Title: Mus musculus Katna1 (Katanin p60 ATPase-containing subunit A1)

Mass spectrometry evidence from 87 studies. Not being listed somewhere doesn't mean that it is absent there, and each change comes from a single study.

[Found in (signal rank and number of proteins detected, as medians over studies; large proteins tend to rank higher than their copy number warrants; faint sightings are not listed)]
lung adenocarcinoma cells; #1600 of 5500 (1 study)
naive CD4+ T cells; #1600 of 3800 (1 study)
CGR8 cells; #2200 of 6000 (1 study)
pluripotent stem cells; #2400 of 7000 (1 study)
peritoneal mast cells; #2000 of 4700 (1 study)
activated CD4+ T cells; #2100 of 4600 (2 studies, 1900 to 2200)
hematopoietic progenitor cells; #2600 of 6600 (1 study)
muscle stem cells; #3100 of 6900 (1 study)
E0771 cells; #2900 of 6000 (1 study)
morula; #2500 of 4300 (2 studies, 1700 to 3200)
bone marrow-derived macrophages; #3200 of 7100 (4 studies, 1500 to 4600)
peritoneal exudate cells; #2700 of 4700 (1 study)
embryonic stem cells; #2900 of 5400 (18 studies, middle half 2600 to 3200)
C2C12 cells; #3400 of 7200 (1 study)
Ba/F3 cells; #2900 of 4900 (1 study)
CD8+ T cells; #3500 of 6900 (6 studies, 3100 to 4200)
lymph node T cells; #3600 of 7000 (1 study)
Hoxb8 progenitor cells; #3100 of 4800 (1 study)
retinal progenitor cells; #3200 of 4700 (1 study)
testis; #4400 of 8900 (2 studies, 3800 to 5000)
skin fibroblasts; #3400 of 5400 (1 study)
embryo; #3400 of 5400 (2 studies, 2900 to 4000)
spermatocytes; #3900 of 7000 (1 study)
embryo head; #4100 of 7400 (1 study)
spermatogonia; #3700 of 5900 (2 studies, 2500 to 4800)
ML-1 cells; #4000 of 7000 (1 study)
blastocyst; #3400 of 5200 (2 studies, 3000 to 3800)
spinal cord stem cell cultures; #4200 of 7700 (1 study)
somites; #4200 of 7500 (1 study)
embryonic fibroblasts; #4100 of 6900 (8 studies, middle half 3600 to 4600)
anterior presomitic mesoderm; #4300 of 7500 (1 study)
colon epithelial cells; #4400 of 7700 (1 study)
primary myoblasts; #3900 of 6000 (1 study)
fibroblasts; #4600 of 7900 (1 study)
RAW264.7 cells; #4100 of 6200 (1 study)
forebrain; #4500 of 7600 (1 study)
posterior presomitic mesoderm; #4500 of 7400 (1 study)
immortalized bone marrow-derived macrophages; #4200 of 6300 (1 study)
CD4+ T cells; #4400 of 6900 (2 studies, 4000 to 4700)
blood progenitor cells; #5000 of 8300 (1 study)
NIH-3T3 cells; #4600 of 6800 (1 study)
B cells; #5000 of 7500 (1 study)
thymus; #5100 of 8000 (1 study)
B16-F10 cells; #5000 of 7400 (1 study)
podocytes; #5100 of 7400 (1 study)
T cells; #5100 of 7400 (1 study)
glomeruli; #6000 of 9700 (1 study)
IMG microglial cells; #5600 of 8100 (1 study)
thalamus; #5800 of 8800 (1 study)
colon; #6200 of 8800 (1 study)

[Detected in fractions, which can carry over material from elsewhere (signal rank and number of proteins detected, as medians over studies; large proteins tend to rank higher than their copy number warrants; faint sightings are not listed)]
bone marrow, cytoplasm; #1900 of 8000 (1 study)

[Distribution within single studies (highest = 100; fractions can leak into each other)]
liver 100, brain 37, kidney 37

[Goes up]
LPS + IL-4 stimulation vs naive — primary B cells from mouse lymph nodes, activated in culture — 5.4x (n=3)
activated vs naive — primary B cells from mouse lymph nodes — 6.5x (n=3)
LPS and IL-4 (24 h) vs naive — CD19+ B cells sorted from lymph nodes of adult C57BL/6 mice — 2.8x (n=3)
anti-CD40 + IL-4 (40 h) vs naive — B cells purified from lymph nodes of adult C57BL/6 mice — 4.1x (n=3)
anti-IgM (40 h) vs naive — B cells purified from lymph nodes of adult C57BL/6 mice — 2.3x (n=3)
anti-IgM + anti-CD40 (40 h) vs naive — B cells purified from lymph nodes of adult C57BL/6 mice — 3.9x (n=3)
anti-IgM + anti-CD40 + IL-4 (40 h) vs naive — B cells purified from lymph nodes of adult C57BL/6 mice — 4x (n=3)
anti-IgM + IL-4 (40 h) vs naive — B cells purified from lymph nodes of adult C57BL/6 mice — 4.3x (n=3)
CD3/CD28 stimulation for 48 h vs not stimulated, Foxk1 knockout — CD8+ T cells from wild-type mice — 1.9x (n=4)
NPLC0393 vs no NPLC0393, both with CCl4 — liver of male C57BL/6 mice — 1.4x (n=3)
Ndufs4 knockout vs non-targeting control — allograft tumors of mouse melanoma cells grown in C57BL/6 mice — 1.4x (n=4)

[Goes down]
epiblast-like cells (48 h differentiation) vs naive embryonic stem cells, both wild type — epiblast-like cells differentiated for 48 h from mouse J1 embryonic stem cells vs naive mouse J1 embryonic stem cells cultured in 2i/LIF — 1.8x (n=3)
early pachytene vs zygotene spermatocytes — sorted male germ cells from mouse testis — 1.7x (n=3)

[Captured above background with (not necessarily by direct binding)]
Homer1 intrabody-TurboID vs control TurboID — biotinylated proteins captured from hippocampal CA1 pyramidal neurons of mice — quantified only in Homer1-TurboID (n=4)
anti-ARGLU1 pull-down vs IgG, both vehicle-treated — RIME antibody pull-downs from mouse Neuro-2a cells — quantified only in ARGLU1 vehicle (n=2)

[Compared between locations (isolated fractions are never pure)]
liver vs brain — Mus musculus — 2.7x higher (n=2)
nucleus vs cytosol — mouse neural stem cells — 1.8x lower (n=4)